## Gallus gallus Perilipin (PLIN2)

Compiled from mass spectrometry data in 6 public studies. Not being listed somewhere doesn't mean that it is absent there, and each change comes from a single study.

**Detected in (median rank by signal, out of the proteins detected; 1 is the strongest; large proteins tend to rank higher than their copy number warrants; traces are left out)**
midbrain	#610 of 5800 (1 study)
bursa of Fabricius (Gallus gallus with Reticuloendotheliosis virus)	#1300 of 5600 (1 study)
liver	#1600 of 5300 (1 study)
DT40 cells	#2500 of 6100 (1 study)
chondrogenic micromass culture	#4000 of 5900 (1 study)

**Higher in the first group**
chondrogenic micromass cultures from chicken embryonic limb bud chondroprogenitor cells; day 15 vs day 1 of chondrogenic culture: 6.8-fold (n=3)

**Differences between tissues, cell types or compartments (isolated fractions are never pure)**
Gallus gallus embryo cells; migrasomes (collagen) vs cell body: 3.3-fold lower (n=3)
Gallus gallus embryo cells; migrasomes (trypsin) vs cell body: 3.2-fold lower (n=2)